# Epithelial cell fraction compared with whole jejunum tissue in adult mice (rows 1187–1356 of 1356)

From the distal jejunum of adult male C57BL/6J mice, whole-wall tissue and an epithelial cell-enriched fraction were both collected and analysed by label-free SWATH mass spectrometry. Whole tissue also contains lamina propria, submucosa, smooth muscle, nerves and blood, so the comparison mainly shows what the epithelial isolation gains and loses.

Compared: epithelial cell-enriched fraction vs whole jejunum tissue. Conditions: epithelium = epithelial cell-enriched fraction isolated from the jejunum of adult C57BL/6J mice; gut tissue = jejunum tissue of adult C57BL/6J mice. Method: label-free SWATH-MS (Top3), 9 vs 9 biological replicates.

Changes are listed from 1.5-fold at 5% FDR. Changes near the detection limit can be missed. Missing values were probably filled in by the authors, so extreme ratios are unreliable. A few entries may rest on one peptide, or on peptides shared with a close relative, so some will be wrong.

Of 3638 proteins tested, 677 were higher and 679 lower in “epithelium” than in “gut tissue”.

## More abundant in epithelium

| Gene name | Accession | Name | Factor | Replicates agreeing | q |
| --- | --- | --- | --- | --- | --- |
| Retreg3 | Q9CQV4 | Reticulophagy regulator 3 | 1.6× | 8/9 | 0.005 |
| Rab25 | Q9WTL2 | Ras-related protein Rab-25 | 1.6× | 9/9 | 1e-05 |
| Ndufs8 | Q8K3J1 | NADH dehydrogenase [ubiquinone] iron-sulfur protein 8, mitochondrial | 1.6× | 9/9 | 2e-05 |
| Hspa5 | P20029 | Endoplasmic reticulum chaperone BiP | 1.6× | 9/9 | 1e-05 |
| Sec61g | P60060 | Protein transport protein Sec61 subunit gamma | 1.6× | 8/9 | 0.009 |
| Plscr1 | Q9JJ00 | Phospholipid scramblase 1 | 1.6× | 9/9 | 2e-05 |
| Gnai3 | Q9DC51 | Guanine nucleotide-binding protein G(i) subunit alpha-3 | 1.6× | 9/9 | 9e-06 |
| Mrpl1 | Q99N96 | Large ribosomal subunit protein uL1m | 1.6× | 9/9 | 4e-06 |
| Susd2 | Q9DBX3 | Sushi domain-containing protein 2 | 1.6× | 8/9 | 0.002 |
| Fkbp2 | P45878 | Peptidyl-prolyl cis-trans isomerase FKBP2 | 1.6× | 9/9 | 3e-05 |
| Smc2 | Q8CG48 | Structural maintenance of chromosomes protein 2 | 1.6× | 9/9 | 6e-05 |
| Arf6 | P62331 | ADP-ribosylation factor 6 | 1.6× | 8/9 | 0.002 |
| Gfm1 | Q8K0D5 | Elongation factor G, mitochondrial | 1.6× | 9/9 | 1e-05 |
| Supv3l1 | Q80YD1 | ATP-dependent RNA helicase SUPV3L1, mitochondrial | 1.6× | 9/9 | 0.002 |
| Immt | Q8CAQ8 | MICOS complex subunit Mic60 | 1.6× | 9/9 | 9e-06 |
| Ptrh2 | Q8R2Y8 | Peptidyl-tRNA hydrolase 2, mitochondrial | 1.6× | 9/9 | 0.0002 |
| Cttn | Q60598 | Src substrate cortactin | 1.6× | 9/9 | 0.0001 |
| Mrpl23 | O35972 | Large ribosomal subunit protein uL23m | 1.6× | 9/9 | 0.0001 |
| Grpel1 | Q99LP6 | GrpE protein homolog 1, mitochondrial | 1.5× | 9/9 | 3e-06 |
| Slc26a3 | Q9WVC8 | Chloride anion exchanger | 1.5× | 9/9 | 0.0001 |
| Bdh1 | Q80XN0 | D-beta-hydroxybutyrate dehydrogenase, mitochondrial | 1.5× | 9/9 | 5e-05 |
| Ccl6 | P27784 | C-C motif chemokine 6 | 1.5× | 8/9 | 0.003 |
| Mrpl28 | Q9D1B9 | Large ribosomal subunit protein bL28m | 1.5× | 8/9 | 0.0004 |
| Mtatp8 | P03930 | ATP synthase F(0) complex subunit 8 | 1.5× | 7/9 | 0.002 |
| Mrps31 | Q61733 | Small ribosomal subunit protein mS31 | 1.5× | 9/9 | 0.0001 |
| Spcs3 | Q6ZWQ7 | Signal peptidase complex subunit 3 | 1.5× | 9/9 | 0.0001 |
| Anxa13 | Q99JG3 | Annexin A13 | 1.5× | 9/9 | 0.0001 |
| Mrpl50 | Q8VDT9 | Large ribosomal subunit protein mL50 | 1.5× | 9/9 | 3e-06 |
| Aadac | Q99PG0 | Arylacetamide deacetylase | 1.5× | 9/9 | 6e-05 |
| Mt-Cyb | P00158 | Cytochrome b | 1.5× | 9/9 | 6e-06 |
| Mrpl24 | Q9CQ06 | Large ribosomal subunit protein uL24m | 1.5× | 8/9 | 0.006 |
| Gcat | O88986 | 2-amino-3-ketobutyrate coenzyme A ligase, mitochondrial | 1.5× | 9/9 | 8e-06 |
| Dnajc11 | Q5U458 | DnaJ homolog subfamily C member 11 | 1.5× | 8/9 | 0.0002 |
| Selenot | P62342 | Thioredoxin reductase-like selenoprotein T | 1.5× | 8/9 | 0.0003 |
| Rpn2 | Q9DBG6 | Dolichyl-diphosphooligosaccharide--protein glycosyltransferase subunit 2 | 1.5× | 8/9 | 0.001 |
| Rer1 | Q9CQU3 | Protein RER1 | 1.5× | 9/9 | 0.0007 |
| Minpp1 | Q9Z2L6 | Multiple inositol polyphosphate phosphatase 1 | 1.5× | 9/9 | 0.0002 |
| Llgl2 | Q3TJ91 | LLGL scribble cell polarity complex component 2 | 1.5× | 9/9 | 6e-05 |
| Ganab | Q8BHN3 | Neutral alpha-glucosidase AB | 1.5× | 9/9 | 1e-05 |
| Mtnd5 | P03921 | NADH-ubiquinone oxidoreductase chain 5 | 1.5× | 9/9 | 0.0002 |
| Mlycd | Q99J39 | Malonyl-CoA decarboxylase, mitochondrial | 1.5× | 8/9 | 0.007 |
| Mrps27 | Q8BK72 | Small ribosomal subunit protein mS27 | 1.5× | 9/9 | 9e-06 |
| Gcsh | Q91WK5 | Glycine cleavage system H protein, mitochondrial | 1.5× | 9/9 | 1e-05 |
| Nipsnap1 | O55125 | Protein NipSnap homolog 1 | 1.5× | 9/9 | 5e-06 |
| Derl1 | Q99J56 | Derlin-1 | 1.5× | 8/9 | 0.002 |
| Slc25a11 | Q9CR62 | Mitochondrial 2-oxoglutarate/malate carrier protein | 1.5× | 9/9 | 2e-05 |
| Sacm1l | Q9EP69 | Phosphatidylinositol-3-phosphatase SAC1 | 1.5× | 9/9 | 3e-05 |
| Sf3b3 | Q921M3 | Splicing factor 3B subunit 3 | 1.5× | 9/9 | 1e-05 |
| Cyp2s1 | Q9DBX6 | Cytochrome P450 2S1 | 1.5× | 9/9 | 0.004 |
| Fam234a | Q8C0Z1 | Protein FAM234A | 1.5× | 9/9 | 0.0002 |
| Oasl1 | Q8VI94 | 2'-5'-oligoadenylate synthase-like protein 1 | 1.5× | 9/9 | 0.004 |
| Galnt7 | Q80VA0 | N-acetylgalactosaminyltransferase 7 | 1.5× | 9/9 | 4e-05 |
| Atp5f1c | Q91VR2 | ATP synthase F(1) complex subunit gamma, mitochondrial | 1.5× | 8/9 | 0.0007 |
| Ephx2 | P34914 | Bifunctional epoxide hydrolase 2 | 1.5× | 9/9 | 0.0004 |
| Tm9sf3 | Q9ET30 | Transmembrane 9 superfamily member 3 | 1.5× | 9/9 | 0.0002 |
| Mboat7 | Q8CHK3 | Membrane-bound acylglycerophosphatidylinositol O-acyltransferase MBOAT7 | 1.5× | 8/9 | 0.001 |
| Iscu | Q9D7P6 | Iron-sulfur cluster assembly enzyme ISCU | 1.5× | 9/9 | 0.0008 |
| Slc25a10 | Q9QZD8 | Mitochondrial dicarboxylate carrier | 1.5× | 9/9 | 9e-06 |
| Bop1 | P97452 | Ribosome biogenesis protein BOP1 | 1.5× | 7/9 | 0.03 |
| Nol4l | Q6DIB4 | Nucleolar protein 4-like | 1.5× | 9/9 | 0.0009 |
| Mrpl43 | Q99N89 | Large ribosomal subunit protein mL43 | 1.5× | 9/9 | 1e-05 |
| Eif5b | Q05D44 | Eukaryotic translation initiation factor 5B | 1.5× | 8/9 | 0.002 |
| Abhd3 | Q91ZH7 | Phospholipase ABHD3 | 1.5× | 9/9 | 8e-05 |
| Dld | O08749 | Dihydrolipoyl dehydrogenase, mitochondrial | 1.5× | 9/9 | 3e-05 |
| Mrpl47 | Q8K2Y7 | Large ribosomal subunit protein uL29m | 1.5× | 9/9 | 0.0002 |
| Ndufb8 | Q9D6J5 | NADH dehydrogenase [ubiquinone] 1 beta subcomplex subunit 8, mitochondrial | 1.5× | 9/9 | 2e-05 |
| Tm9sf2 | P58021 | Transmembrane 9 superfamily member 2 | 1.5× | 9/9 | 0.0001 |
| Ugt2a3 | Q8BWQ1 | UDP-glucuronosyltransferase 2A3 | 1.5× | 8/9 | 0.004 |
| Tst | P52196 | Thiosulfate sulfurtransferase | 1.5× | 9/9 | 1e-05 |
| Clptm1 | Q8VBZ3 | Putative lipid scramblase CLPTM1 | 1.5× | 8/9 | 0.0003 |
| Stom | P54116 | Stomatin | 1.5× | 9/9 | 0.0002 |
| Hnrnpl | Q8R081 | Heterogeneous nuclear ribonucleoprotein L | 1.5× | 9/9 | 0.0002 |
| Mrpl40 | Q9Z2Q5 | Large ribosomal subunit protein mL40 | 1.5× | 9/9 | 5e-06 |
| Gng12 | Q9DAS9 | Guanine nucleotide-binding protein G(I)/G(S)/G(O) subunit gamma-12 | 1.5× | 9/9 | 4e-05 |
| Cd38 | P56528 | ADP-ribosyl cyclase/cyclic ADP-ribose hydrolase 1 | 1.5× | 9/9 | 2e-05 |
| Mrpl10 | Q3TBW2 | Large ribosomal subunit protein uL10m | 1.5× | 8/9 | 0.003 |
| Oxsm | Q9D404 | 3-oxoacyl-[acyl-carrier-protein] synthase, mitochondrial | 1.5× | 9/9 | 0.0002 |
| Glb1 | P23780 | Beta-galactosidase | 1.5× | 9/9 | 1e-05 |
| Ssr1 | Q9CY50 | Translocon-associated protein subunit alpha | 1.5× | 8/9 | 0.004 |
| Lrpprc | Q6PB66 | Leucine-rich PPR motif-containing protein, mitochondrial | 1.5× | 9/9 | 4e-05 |
| Gla | P51569 | Alpha-galactosidase A | 1.5× | 9/9 | 9e-05 |
| Ghitm | Q91VC9 | Growth hormone-inducible transmembrane protein | 1.5× | 9/9 | 0.0006 |
| Vdac3 | Q60931 | Non-selective voltage-gated ion channel VDAC3 | 1.5× | 9/9 | 3e-05 |
| Selenof | Q9ERR7 | Selenoprotein F | 1.5× | 8/9 | 0.0007 |

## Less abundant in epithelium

| Gene name | Accession | Name | Factor | Replicates agreeing | q |
| --- | --- | --- | --- | --- | --- |
| Rpsa | P14206 | Small ribosomal subunit protein uS2 | 1.6× | 9/9 | 1e-05 |
| Thop1 | Q8C1A5 | Thimet oligopeptidase | 1.6× | 9/9 | 0.0001 |
| Tiprl | Q8BH58 | TIP41-like protein | 1.6× | 9/9 | 0.0001 |
| Prpsap2 | Q8R574 | Phosphoribosyl pyrophosphate synthase-associated protein 2 | 1.6× | 9/9 | 0.0002 |
| Uchl3 | Q9JKB1 | Ubiquitin carboxyl-terminal hydrolase isozyme L3 | 1.6× | 9/9 | 0.0001 |
| Tbca | P48428 | Tubulin-specific chaperone A | 1.6× | 9/9 | 0.0003 |
| Marcksl1 | P28667 | MARCKS-related protein | 1.6× | 8/9 | 0.002 |
| Ddx47 | Q9CWX9 | Probable ATP-dependent RNA helicase DDX47 | 1.6× | 9/9 | 6e-05 |
| Jpt1 | P97825 | Jupiter microtubule associated homolog 1 | 1.6× | 9/9 | 0.0001 |
| Bzw2 | Q91VK1 | eIF5-mimic protein 1 | 1.6× | 9/9 | 2e-05 |
| Akt1 | P31750 | RAC-alpha serine/threonine-protein kinase | 1.6× | 7/9 | 0.05 |
| Aff1 | O88573 | AF4/FMR2 family member 1 | 1.6× | 8/9 | 0.002 |
| Ago2 | Q8CJG0 | Protein argonaute-2 | 1.6× | 9/9 | 4e-05 |
| Set | Q9EQU5 | Protein SET | 1.6× | 9/9 | 1e-05 |
| Ppa1 | Q9D819 | Inorganic pyrophosphatase | 1.6× | 9/9 | 8e-05 |
| Gmppb | Q8BTZ7 | Mannose-1-phosphate guanylyltransferase catalytic subunit beta | 1.6× | 9/9 | 0.0002 |
| Rps27l | Q6ZWY3 | Small ribosomal subunit protein eS27-like | 1.6× | 9/9 | 3e-05 |
| Vps36 | Q91XD6 | Vacuolar protein-sorting-associated protein 36 | 1.6× | 8/9 | 0.007 |
| Prps1 | Q9D7G0 | Ribose-phosphate pyrophosphokinase 1 | 1.6× | 9/9 | 6e-06 |
| Clu | Q06890 | Clusterin | 1.6× | 8/9 | 0.001 |
| Rps3 | P62908 | Small ribosomal subunit protein uS3 | 1.6× | 9/9 | 7e-05 |
| Pdcl3 | Q8BVF2 | Phosducin-like protein 3 | 1.6× | 9/9 | 1e-05 |
| Sfn | O70456 | 14-3-3 protein sigma | 1.6× | 7/9 | 0.007 |
| Psmd6 | Q99JI4 | 26S proteasome non-ATPase regulatory subunit 6 | 1.6× | 8/9 | 0.0007 |
| Dis3 | Q9CSH3 | Exosome complex exonuclease RRP44 | 1.6× | 9/9 | 1e-05 |
| Ubxn1 | Q922Y1 | UBX domain-containing protein 1 | 1.6× | 9/9 | 1e-05 |
| Gtpbp1 | O08582 | GTP-binding protein 1 | 1.6× | 9/9 | 0.0002 |
| Ado | Q6PDY2 | 2-aminoethanethiol dioxygenase | 1.6× | 9/9 | 0.0004 |
| Fblim1 | Q71FD7 | Filamin-binding LIM protein 1 | 1.6× | 9/9 | 7e-05 |
| Naa15 | Q80UM3 | N-alpha-acetyltransferase 15, NatA auxiliary subunit | 1.5× | 7/9 | 0.003 |
| Gabpa | Q00422 | GA-binding protein alpha chain | 1.5× | 8/9 | 0.003 |
| Dync1li2 | Q6PDL0 | Cytoplasmic dynein 1 light intermediate chain 2 | 1.5× | 9/9 | 1e-05 |
| Basp1 | Q91XV3 | Brain acid soluble protein 1 | 1.5× | 8/9 | 0.0008 |
| Rps4x | P62702 | Small ribosomal subunit protein eS4 | 1.5× | 9/9 | 0.0004 |
| Capn1 | O35350 | Calpain-1 catalytic subunit | 1.5× | 8/9 | 0.003 |
| Drg2 | Q9QXB9 | Developmentally-regulated GTP-binding protein 2 | 1.5× | 9/9 | 0.0005 |
| Apip | Q9WVQ5 | Methylthioribulose-1-phosphate dehydratase | 1.5× | 9/9 | 4e-06 |
| Gne | Q91WG8 | Bifunctional UDP-N-acetylglucosamine 2-epimerase/N-acetylmannosamine kinase | 1.5× | 8/9 | 0.0006 |
| Naa25 | Q8BWZ3 | N-alpha-acetyltransferase 25, NatB auxiliary subunit | 1.5× | 9/9 | 0.0002 |
| Psme3 | P61290 | Proteasome activator complex subunit 3 | 1.5× | 9/9 | 9e-06 |
| Cog5 | Q8C0L8 | Conserved oligomeric Golgi complex subunit 5 | 1.5× | 9/9 | 0.002 |
| Dnm1l | Q8K1M6 | Dynamin-1-like protein | 1.5× | 8/9 | 8e-05 |
| Ube2m | P61082 | NEDD8-conjugating enzyme Ubc12 | 1.5× | 9/9 | 2e-06 |
| Gart | Q64737 | Trifunctional purine biosynthetic protein adenosine-3 | 1.5× | 9/9 | 4e-05 |
| Nasp | Q99MD9 | Nuclear autoantigenic sperm protein | 1.5× | 8/9 | 0.001 |
| Zranb2 | Q9R020 | Zinc finger Ran-binding domain-containing protein 2 | 1.5× | 9/9 | 0.0002 |
| Rps28 | P62858 | Small ribosomal subunit protein eS28 | 1.5× | 9/9 | 3e-06 |
| Rrm1 | P07742 | Ribonucleoside-diphosphate reductase large subunit | 1.5× | 9/9 | 4e-06 |
| Copa | Q8CIE6 | Coatomer subunit alpha | 1.5× | 9/9 | 1e-05 |
| Atp2c1 | Q80XR2 | Calcium-transporting ATPase type 2C member 1 | 1.5× | 9/9 | 0.002 |
| Eif2b4 | Q61749 | Translation initiation factor eIF2B subunit delta | 1.5× | 9/9 | 0.0008 |
| Atox1 | O08997 | Copper transport protein ATOX1 | 1.5× | 9/9 | 0.001 |
| Hprt1 | P00493 | Hypoxanthine-guanine phosphoribosyltransferase | 1.5× | 9/9 | 8e-05 |
| Ppp1cb | P62141 | Serine/threonine-protein phosphatase PP1-beta catalytic subunit | 1.5× | 9/9 | 6e-06 |
| Usp4 | P35123 | Ubiquitin carboxyl-terminal hydrolase 4 | 1.5× | 9/9 | 4e-05 |
| Rps12 | P63323 | Small ribosomal subunit protein eS12 | 1.5× | 9/9 | 7e-06 |
| Ssrp1 | Q08943 | FACT complex subunit SSRP1 | 1.5× | 9/9 | 2e-05 |
| Rcc2 | Q8BK67 | Protein RCC2 | 1.5× | 9/9 | 0.0001 |
| Rpl18 | P35980 | Large ribosomal subunit protein eL18 | 1.5× | 9/9 | 0.002 |
| Mapk3 | Q63844 | Mitogen-activated protein kinase 3 | 1.5× | 9/9 | 0.0002 |
| Ahcy | P50247 | Adenosylhomocysteinase | 1.5× | 9/9 | 0.0002 |
| Ublcp1 | Q8BGR9 | Ubiquitin-like domain-containing CTD phosphatase 1 | 1.5× | 8/9 | 0.001 |
| Eprs1 | Q8CGC7 | Bifunctional glutamate/proline--tRNA ligase | 1.5× | 9/9 | 4e-06 |
| Ftl1 | P29391 | Ferritin light chain 1 | 1.5× | 8/9 | 0.002 |
| Sae1 | Q9R1T2 | SUMO-activating enzyme subunit 1 | 1.5× | 9/9 | 2e-05 |
| Eif4e | P63073 | Eukaryotic translation initiation factor 4E | 1.5× | 9/9 | 3e-06 |
| Cfl1 | P18760 | Cofilin-1 | 1.5× | 8/9 | 0.002 |
| Eif3g | Q9Z1D1 | Eukaryotic translation initiation factor 3 subunit G | 1.5× | 9/9 | 4e-05 |
| Abcf2 | Q99LE6 | ATP-binding cassette sub-family F member 2 | 1.5× | 9/9 | 8e-06 |
| Eif3a | P23116 | Eukaryotic translation initiation factor 3 subunit A | 1.5× | 9/9 | 6e-05 |
| Psmb6 | Q60692 | Proteasome subunit beta type-6 | 1.5× | 9/9 | 6e-05 |
| Ranbp1 | P34022 | Ran-specific GTPase-activating protein | 1.5× | 9/9 | 4e-06 |
| Cbx1 | P83917 | Chromobox protein homolog 1 | 1.5× | 9/9 | 6e-05 |
| Wdr1 | O88342 | WD repeat-containing protein 1 | 1.5× | 8/9 | 0.0004 |
| Eps15 | P42567 | Epidermal growth factor receptor substrate 15 | 1.5× | 8/9 | 0.004 |
| Otub1 | Q7TQI3 | Ubiquitin thioesterase OTUB1 | 1.5× | 9/9 | 5e-05 |
| Cct6a | P80317 | T-complex protein 1 subunit zeta | 1.5× | 9/9 | 2e-05 |
| Tpd52l2 | Q9CYZ2 | Tumor protein D54 | 1.5× | 9/9 | 0.0002 |
| Limk2 | O54785 | LIM domain kinase 2 | 1.5× | 9/9 | 0.0004 |
| Pdxk | Q8K183 | Pyridoxal kinase | 1.5× | 9/9 | 2e-05 |
| Dnttip2 | Q8R2M2 | Deoxynucleotidyltransferase terminal-interacting protein 2 | 1.5× | 9/9 | 0.0006 |
| Tomm34 | Q9CYG7 | Mitochondrial import receptor subunit TOM34 | 1.5× | 8/9 | 0.0008 |
| Gtf2a1 | Q99PM3 | Transcription initiation factor IIA subunit 1 | 1.5× | 9/9 | 0.003 |
| Pcyox1l | Q8C7K6 | Prenylcysteine oxidase 1-like | 1.5× | 9/9 | 0.004 |
| Gtf2b | P62915 | Transcription initiation factor IIB | 1.5× | 7/9 | 0.01 |
| Psmd1 | Q3TXS7 | 26S proteasome non-ATPase regulatory subunit 1 | 1.5× | 9/9 | 0.0008 |